Rattus norvegicus Mitogen-activated protein kinase 8 (Mapk8) [P49185]

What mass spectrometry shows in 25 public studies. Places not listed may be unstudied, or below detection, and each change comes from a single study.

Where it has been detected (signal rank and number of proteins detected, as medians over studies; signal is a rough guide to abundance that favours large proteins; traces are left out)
INS-1E cells [no. 1600 of 10000 (1 study)]
cultured neuronal cells [no. 1500 of 6300 (1 study)]
cortical neurons [no. 1500 of 3300 (2 studies, 1200 to 1900)]
brain [no. 1700 of 3200 (3 studies, 1500 to 4100)]
hippocampus [no. 2900 of 8500 (2 studies, 2700 to 3200)]
frontal cortex [no. 2600 of 5800 (2 studies, 2500 to 2800)]
cardiomyocytes [no. 2700 of 5500 (1 study)]
heart [no. 3200 of 6400 (3 studies, 2600 to 3800)]
lateral septum [no. 2500 of 3800 (1 study)]
medial prefrontal cortex [no. 2800 of 4500 (1 study)]
spinal cord [no. 3400 of 6000 (2 studies, 2900 to 4000)]
INS-1 cells [no. 3400 of 5000 (1 study)]
nucleus accumbens [no. 3700 of 5900 (2 studies, 2500 to 4900)]
primitive heart tube [no. 4500 of 7100 (1 study)]
neurointermediate lobe of pituitary [no. 4800 of 7800 (1 study)]
heart primordium [no. 4700 of 7200 (1 study)]

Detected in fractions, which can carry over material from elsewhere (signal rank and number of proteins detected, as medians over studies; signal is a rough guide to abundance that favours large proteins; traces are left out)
INS-1E cells, cytoplasm [no. 1100 of 6800 (1 study)]
brain, synaptic vesicles [no. 800 of 3200 (1 study)]

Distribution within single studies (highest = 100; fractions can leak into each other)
fractions of INS-1E cells: cytoplasm 100, whole 48, nucleus 9, membranes 8

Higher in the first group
7-day myotubes vs undifferentiated myoblasts, in membrane-enriched fraction of rat L6 myoblast cell line differentiated into myotubes: 1.4x (n=3)

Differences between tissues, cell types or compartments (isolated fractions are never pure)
brain vs liver, in Rattus norvegicus: quantified only in brain (n=3)
cytoplasm vs total lysate, in Rattus norvegicus INS-1E cells: 1.5x higher (n=3)
membrane fraction vs total lysate, in Rattus norvegicus INS-1E cells: 6.6x lower (n=3)
nucleus vs total lysate, in Rattus norvegicus INS-1E cells: 5.4x lower (n=3)